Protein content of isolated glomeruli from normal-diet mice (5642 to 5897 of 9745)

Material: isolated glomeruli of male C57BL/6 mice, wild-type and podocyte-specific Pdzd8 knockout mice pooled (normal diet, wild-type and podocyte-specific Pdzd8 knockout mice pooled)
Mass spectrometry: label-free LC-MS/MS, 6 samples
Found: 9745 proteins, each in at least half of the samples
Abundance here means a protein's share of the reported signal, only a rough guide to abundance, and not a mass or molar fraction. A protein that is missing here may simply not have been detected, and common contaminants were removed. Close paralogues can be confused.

Ubac2, Ubiquitin-associated domain-containing protein 2 | 7.1 ppm
Zdhhc20, Palmitoyltransferase ZDHHC20 | 7.1 ppm
Prcp, Lysosomal Pro-X carboxypeptidase | 7.1 ppm
Rcor3, REST corepressor 3 | 7.1 ppm
Gemin4, Gem (Nuclear organelle) associated protein 4 | 7.1 ppm
Ift80, Intraflagellar transport protein 80 homolog | 7.1 ppm
Tbl1xr1, F-box-like/WD repeat-containing protein TBL1XR1 | 7.1 ppm
S1pr3, Sphingosine 1-phosphate receptor 3 | 7.1 ppm
Fxyd2, Sodium/potassium-transporting ATPase subunit gamma | 7.1 ppm
Rap2c, Ras-related protein Rap-2c | 7.1 ppm
Coq5, 2-methoxy-6-polyprenyl-1,4-benzoquinol methylase, mitochondrial | 7.1 ppm
Cpeb4, Cytoplasmic polyadenylation element-binding protein 4 | 7.1 ppm
Cnksr3, Connector enhancer of kinase suppressor of ras 3 | 7.1 ppm
Cdc27, Cell division cycle protein 27 homolog | 7.1 ppm
Med24, Mediator of RNA polymerase II transcription subunit 24 | 7.1 ppm
Thtpa, Thiamine-triphosphatase | 7.1 ppm
Hsf1, Heat shock factor protein 1 | 7.1 ppm
Ttc27, Tetratricopeptide repeat protein 27 | 7.1 ppm
Tbc1d23, TBC1 domain family member 23 | 7.1 ppm
Cnnm2, Metal transporter CNNM2 | 7.1 ppm
Gtf2e1, General transcription factor IIE subunit 1 | 7.1 ppm
Mrpl22, Large ribosomal subunit protein uL22m | 7.1 ppm
Guf1, Translation factor Guf1, mitochondrial | 7 ppm
Tubgcp4, Gamma-tubulin complex component 4 | 7 ppm
Coa7, Cytochrome c oxidase assembly factor 7 | 7 ppm
Usp13, Ubiquitin carboxyl-terminal hydrolase 13 | 7 ppm
Smg5, Nonsense-mediated mRNA decay factor SMG5 | 7 ppm
Hycc1, Hyccin | 7 ppm
Unc13b, Protein unc-13 homolog B | 7 ppm
Cdadc1, Cytidine and dCMP deaminase domain-containing protein 1 | 7 ppm
Rbp4, Retinol-binding protein 4 | 7 ppm
Tmbim1, Protein lifeguard 3 | 7 ppm
Gmfg, Glia maturation factor gamma | 7 ppm
Dcaf13, DDB1- and CUL4-associated factor 13 | 7 ppm
Selenos, Selenoprotein S | 7 ppm
Tent4b, Terminal nucleotidyltransferase 4B | 7 ppm
Nt5dc2, 5'-nucleotidase domain-containing 2 | 7 ppm
Vps37b, Vacuolar protein sorting-associated protein 37B | 7 ppm
Med27, Mediator of RNA polymerase II transcription subunit 27 | 7 ppm
Sdr39u1, Epimerase family protein SDR39U1 | 7 ppm
Epcam, Epithelial cell adhesion molecule | 7 ppm
Katnb1, Katanin p80 WD40 repeat-containing subunit B1 | 7 ppm
Dvl3, Segment polarity protein dishevelled homolog DVL-3 | 7 ppm
Rnaseh2c, Ribonuclease H2 subunit C | 7 ppm
Kmt2c, Histone-lysine N-methyltransferase 2C | 7 ppm
Gm266, Gene model 266, (NCBI) | 7 ppm
Ppig, Peptidyl-prolyl cis-trans isomerase G | 7 ppm
Pptc7, Protein phosphatase PTC7 homolog | 7 ppm
Sox13, Transcription factor SOX-13 | 7 ppm
Ntpcr, Cancer-related nucleoside-triphosphatase homolog | 7 ppm
Gmip, GEM-interacting protein | 7 ppm
Mocs2, Molybdopterin synthase catalytic subunit | 7 ppm
Tcaf1, TRPM8 channel-associated factor 1 | 7 ppm
Tbp, TATA-box-binding protein | 7 ppm
Epx, Eosinophil peroxidase | 6.9 ppm
Exosc6, Exosome complex component MTR3 | 6.9 ppm
Iscu, Iron-sulfur cluster assembly enzyme ISCU | 6.9 ppm
Aplp1, Amyloid beta precursor like protein 1 | 6.9 ppm
Znrf2, E3 ubiquitin-protein ligase ZNRF2 | 6.9 ppm
Pear1, Platelet endothelial aggregation receptor 1 | 6.9 ppm
Rrm2b, Ribonucleoside-diphosphate reductase subunit M2 B | 6.9 ppm
Ccdc25, Coiled-coil domain-containing protein 25 | 6.9 ppm
Pde4d, 3',5'-cyclic-AMP phosphodiesterase 4D | 6.9 ppm
Ttc3, E3 ubiquitin-protein ligase TTC3 | 6.9 ppm
Trim16, Tripartite motif-containing protein 16 | 6.9 ppm
Q80WR5, UPF0688 protein C1orf174 homolog | 6.9 ppm
Mcrs1, Microspherule protein 1 | 6.9 ppm
Spire1, Protein spire homolog 1 | 6.9 ppm
Mindy3, Ubiquitin carboxyl-terminal hydrolase MINDY-3 | 6.9 ppm
Fam210a, Protein FAM210A | 6.9 ppm
Cnst, Consortin | 6.9 ppm
Map6, Microtubule-associated protein 6 | 6.9 ppm
Cflar, CASP8 and FADD-like apoptosis regulator | 6.9 ppm
Morf4l1, Mortality factor 4-like protein 1 | 6.8 ppm
Ptp4a1, Protein tyrosine phosphatase type IVA 1 | 6.8 ppm
Cep350, Centrosome-associated protein 350 | 6.8 ppm
Igsf8, Immunoglobulin superfamily member 8 | 6.8 ppm
Ppp2r3a, 3222402P14Rik protein | 6.8 ppm
Ciao3, Cytosolic iron-sulfur assembly component 3 | 6.8 ppm
Ag2, Uncharacterized protein C11orf96 homolog | 6.8 ppm
Ilrun, Protein ILRUN | 6.8 ppm
Nubpl, Iron-sulfur cluster transfer protein NUBPL | 6.8 ppm
Rpusd2, Pseudouridylate synthase RPUSD2 | 6.8 ppm
Arsb, Arylsulfatase B | 6.8 ppm
Cep131, Centrosomal protein of 131 kDa | 6.8 ppm
Vti1a, Vesicle transport through interaction with t-SNAREs homolog 1A | 6.8 ppm
Bbx, HMG box transcription factor BBX | 6.8 ppm
Ecd, Protein ecdysoneless homolog | 6.8 ppm
Plin4, Perilipin-4 | 6.8 ppm
Wwtr1, WW domain-containing transcription regulator protein 1 | 6.8 ppm
Mtres1, Mitochondrial transcription rescue factor 1 | 6.8 ppm
Exog, Nuclease EXOG, mitochondrial | 6.8 ppm
Msl1, Male-specific lethal 1 homolog | 6.8 ppm
Synm, Synemin | 6.8 ppm
Hcar1, Hydroxycarboxylic acid receptor 1 | 6.8 ppm
Clock, Circadian locomoter output cycles protein kaput | 6.8 ppm
Tcp11l1, T-complex protein 11-like protein 1 | 6.8 ppm
Nmd3, 60S ribosomal export protein NMD3 | 6.8 ppm
Pigu, GPI-anchor transamidase component PIGU | 6.7 ppm
Wfs1, Wolframin | 6.7 ppm
Smad2, Mothers against decapentaplegic homolog 2 | 6.7 ppm
Fastkd2, FAST kinase domain-containing protein 2, mitochondrial | 6.7 ppm
Tuba8, Tubulin alpha-8 chain | 6.7 ppm
Mterf2, Transcription termination factor 2, mitochondrial | 6.7 ppm
Luc7l, Putative RNA-binding protein Luc7-like 1 | 6.7 ppm
Cdan1, Codanin-1 | 6.7 ppm
Fahd1, Oxaloacetate tautomerase FAHD1, mitochondrial | 6.7 ppm
Kiaa2013, Uncharacterized protein KIAA2013 | 6.7 ppm
Cyb5d2, Neuferricin | 6.7 ppm
Qpctl, Glutaminyl-peptide cyclotransferase-like protein | 6.7 ppm
Slc25a19, Mitochondrial thiamine pyrophosphate carrier | 6.7 ppm
Tmppe, Transmembrane protein with metallophosphoesterase domain | 6.7 ppm
Mphosph6, M-phase phosphoprotein 6 | 6.7 ppm
Zdhhc17, Palmitoyltransferase ZDHHC17 | 6.7 ppm
Rab24, Ras-related protein Rab-24 | 6.7 ppm
Glod5, Glyoxalase domain-containing protein 5 | 6.7 ppm
Sumo3, Small ubiquitin-related modifier 3 | 6.7 ppm
Extl2, Exostosin-like 2 | 6.7 ppm
Ei24, Etoposide-induced protein 2.4 | 6.7 ppm
Ss18l2, SS18-like protein 2 | 6.7 ppm, detected in 5 of 6
Rbm42, RNA-binding protein 42 | 6.7 ppm
Kbtbd2, Kelch repeat and BTB domain-containing protein 2 | 6.6 ppm
Trmu, Mitochondrial tRNA-specific 2-thiouridylase 1 | 6.6 ppm
Snx21, Sorting nexin-21 | 6.6 ppm
Mtpap, Poly(A) RNA polymerase, mitochondrial | 6.6 ppm
Phc3, Polyhomeotic-like protein 3 | 6.6 ppm
Ahsa2, Activator of 90 kDa heat shock protein ATPase homolog 2 | 6.6 ppm
Sephs2, Selenide, water dikinase 2 | 6.6 ppm
Ttc13, Tetratricopeptide repeat domain 13 | 6.6 ppm
Dnajc17, DnaJ homolog subfamily C member 17 | 6.6 ppm
Ankrd50, Ankyrin repeat domain 50 | 6.6 ppm
Irf9, Interferon regulatory factor 9 | 6.6 ppm
Gorasp2, Golgi reassembly-stacking protein 2 | 6.6 ppm
Ascc1, Activating signal cointegrator 1 complex subunit 1 | 6.6 ppm
Gm7694, Predicted gene 7694 | 6.6 ppm
Vps37c, Vacuolar protein sorting-associated protein 37C | 6.6 ppm
Fam151a, Protein FAM151A | 6.6 ppm
Ophn1, Oligophrenin-1 | 6.6 ppm
Sfr1, Swi5-dependent recombination DNA repair protein 1 homolog | 6.6 ppm
Xpo6, Exportin-6 | 6.6 ppm
G6pc1, Glucose-6-phosphatase catalytic subunit 1 | 6.6 ppm
Txndc15, Thioredoxin domain-containing protein 15 | 6.6 ppm
Uros, Uroporphyrinogen-III synthase | 6.6 ppm
F8a1, 40-kDa huntingtin-associated protein | 6.6 ppm
Atpaf2, ATP synthase mitochondrial F1 complex assembly factor 2 | 6.6 ppm
Nbr1, Next to BRCA1 gene 1 protein | 6.6 ppm
Pigg, GPI ethanolamine phosphate transferase 2 | 6.6 ppm
Stard9, StAR-related lipid transfer protein 9 | 6.6 ppm
Chchd7, Coiled-coil-helix-coiled-coil-helix domain-containing protein 7 | 6.6 ppm
Nrde2, Nuclear exosome regulator NRDE2 | 6.6 ppm
Slc35a1, CMP-sialic acid transporter | 6.6 ppm
Cabin1, Calcineurin-binding protein 1 | 6.5 ppm
Bst2, Bone marrow stromal antigen 2 | 6.5 ppm
Usp16, Ubiquitin carboxyl-terminal hydrolase 16 | 6.5 ppm
Arid4a, AT-rich interactive domain-containing protein 4A | 6.5 ppm
Klhl25, Kelch-like protein 25 | 6.5 ppm
Smad3, Mothers against decapentaplegic homolog 3 | 6.5 ppm
Polr2j, DNA-directed RNA polymerase II subunit RPB11 | 6.5 ppm
Zc3h7a, Zinc finger CCCH type-containing 7 A | 6.5 ppm
Col15a1, Collagen alpha-1(XV) chain | 6.5 ppm
Aamp, Angio-associated migratory protein | 6.5 ppm
Mdm1, Nuclear protein MDM1 | 6.5 ppm
Tbc1d22b, TBC1 domain family, member 22B | 6.5 ppm
Ccnk, Cyclin-K | 6.5 ppm
Fbxl18, F-box and leucine-rich repeat protein 18 | 6.5 ppm
Atf7ip, Activating transcription factor 7-interacting protein 1 | 6.5 ppm
Dcaf17, DDB1- and CUL4-associated factor 17 | 6.5 ppm, detected in 4 of 6
Sirt1, NAD-dependent protein deacetylase sirtuin-1 | 6.5 ppm
Lzts2, Leucine zipper putative tumor suppressor 2 | 6.5 ppm
Polr3d, DNA-directed RNA polymerase III subunit RPC4 | 6.5 ppm
Qrsl1, Glutamyl-tRNA(Gln) amidotransferase subunit A, mitochondrial | 6.5 ppm
Rflna, Refilin-A | 6.5 ppm
Dnttip1, Deoxynucleotidyltransferase terminal-interacting protein 1 | 6.5 ppm
Coq10a, Coenzyme Q10A | 6.5 ppm
Gorasp1, Golgi reassembly-stacking protein 1 | 6.5 ppm
Slc43a3, Equilibrative nucleobase transporter 1 | 6.5 ppm
Pld4, 5'-3' exonuclease PLD4 | 6.5 ppm
Cep192, Centrosomal protein 192 | 6.5 ppm
Tapbpl, Tapasin-related protein | 6.5 ppm
Serpina1e, Alpha-1-antitrypsin 1-5 | 6.5 ppm
Cd99l2, CD99 antigen-like protein 2 | 6.4 ppm
Slc25a28, Mitoferrin-2 | 6.4 ppm
Glt8d1, Glycosyltransferase 8 domain-containing protein 1 | 6.4 ppm
Ddx31, ATP-dependent DNA helicase DDX31 | 6.4 ppm
Arnt, Aryl hydrocarbon receptor nuclear translocator | 6.4 ppm
Baz1a, Bromodomain adjacent to zinc finger domain protein 1A | 6.4 ppm
Ddx52, Probable ATP-dependent RNA helicase DDX52 | 6.4 ppm
Ubxn4, UBX domain-containing protein 4 | 6.4 ppm
Atl1, Atlastin-1 | 6.4 ppm
Uqcc3, Ubiquinol-cytochrome-c reductase complex assembly factor 3 | 6.4 ppm
Acp5, Tartrate-resistant acid phosphatase type 5 | 6.4 ppm
Taf5l, TAF5-like RNA polymerase II p300/CBP-associated factor-associated factor 65 kDa subunit 5L | 6.4 ppm
Tiam1, Rho guanine nucleotide exchange factor TIAM1 | 6.4 ppm
Camlg, Guided entry of tail-anchored proteins factor CAMLG | 6.4 ppm
Kdm6a, Lysine-specific demethylase 6A | 6.4 ppm
Stk11, Serine/threonine-protein kinase STK11 | 6.4 ppm
Zdhhc13, Palmitoyltransferase ZDHHC13 | 6.4 ppm
Jmy, Junction-mediating and -regulatory protein | 6.4 ppm
Def8, Differentially expressed in FDCP 8 | 6.4 ppm
St6gal1, Beta-galactoside alpha-2,6-sialyltransferase 1 | 6.4 ppm
Kcnq5, Potassium voltage-gated channel subfamily KQT member 5 | 6.4 ppm, detected in 4 of 6
Hnf4a, Hepatocyte nuclear factor 4-alpha | 6.4 ppm
Ube2a, Ubiquitin-conjugating enzyme E2 A | 6.4 ppm
Hspbap1, HSPB1-associated protein 1 | 6.4 ppm
Mmtag2, Multiple myeloma tumor-associated protein 2 homolog | 6.4 ppm
Znf668, Zinc finger protein 668 | 6.4 ppm
Cyp4a12a, Cytochrome P450 4A12A | 6.4 ppm
Kansl2, KAT8 regulatory NSL complex subunit 2 | 6.4 ppm
Cdh1, Cadherin-1 | 6.4 ppm
Zc3hc1, Zinc finger C3HC-type protein 1 | 6.4 ppm
Sidt2, SID1 transmembrane family member 2 | 6.3 ppm
Rarg, Retinoic acid receptor gamma | 6.3 ppm
Washc3, WASH complex subunit 3 | 6.3 ppm
Zfp37, Zinc finger protein 37 | 6.3 ppm
Tmem245, Transmembrane protein 245 | 6.3 ppm
Znf740, Zinc finger protein 740 | 6.3 ppm
Calml4, Calmodulin-like protein 4 | 6.3 ppm
Rcn3, Reticulocalbin-3 | 6.3 ppm
Hsd17b7, 3-keto-steroid reductase/17-beta-hydroxysteroid dehydrogenase 7 | 6.3 ppm
Col6a4, Collagen alpha-4(VI) chain | 6.3 ppm
Ltbp4, Latent-transforming growth factor beta-binding protein 4 | 6.3 ppm
Plpp6, Polyisoprenoid diphosphate/phosphate phosphohydrolase PLPP6 | 6.3 ppm
Bbs2, BBSome complex member BBS2 | 6.3 ppm
Cxxc5, CXXC-type zinc finger protein 5 | 6.3 ppm
Stap2, Signal-transducing adaptor protein 2 | 6.3 ppm
Loxl2, Lysyl oxidase homolog 2 | 6.3 ppm
Chchd4, Mitochondrial intermembrane space import and assembly protein 40 | 6.3 ppm
Dnajb14, DnaJ homolog subfamily B member 14 | 6.3 ppm
Fbxo7, F-box only protein 7 | 6.3 ppm
Cyyr1, Cysteine and tyrosine-rich protein 1 | 6.3 ppm
Slc25a23, Mitochondrial adenyl nucleotide antiporter SLC25A23 | 6.3 ppm
Gtpbp8, GTP-binding protein 8 | 6.3 ppm
Cand2, Cullin-associated NEDD8-dissociated protein 2 | 6.2 ppm
Ntng2, Netrin-G2 | 6.2 ppm
Tnip1, TNFAIP3-interacting protein 1 | 6.2 ppm
Kat2b, Histone acetyltransferase KAT2B | 6.2 ppm
Dph6, Diphthine--ammonia ligase | 6.2 ppm
Gpsm1, G-protein-signaling modulator 1 | 6.2 ppm
Nosip, Nitric oxide synthase-interacting protein | 6.2 ppm
Pno1, RNA-binding protein PNO1 | 6.2 ppm
P01644, Ig kappa chain V-V region HP R16.7 | 6.2 ppm
Tead1, Transcriptional enhancer factor TEF-1 | 6.2 ppm
Ubl3, Ubiquitin-like protein 3 | 6.2 ppm
Mrpl49, Large ribosomal subunit protein mL49 | 6.2 ppm
Pcbp3, Poly(rC)-binding protein 3 | 6.2 ppm
Kin, DNA/RNA-binding protein KIN17 | 6.2 ppm
Dohh, Deoxyhypusine hydroxylase | 6.2 ppm
Itgb8, Integrin beta-8 | 6.2 ppm
Axin1, Axin-1 | 6.2 ppm
Arhgap10, Rho GTPase-activating protein 10 | 6.2 ppm
Mnat1, CDK-activating kinase assembly factor MAT1 | 6.2 ppm
Ccdc86, Coiled-coil domain-containing protein 86 | 6.2 ppm
Limk1, LIM domain kinase 1 | 6.2 ppm
Mrpl37, Large ribosomal subunit protein mL37 | 6.2 ppm
Mknk1, MAP kinase-interacting serine/threonine-protein kinase 1 | 6.2 ppm
Bloc1s3, Biogenesis of lysosome-related organelles complex 1 subunit 3 | 6.2 ppm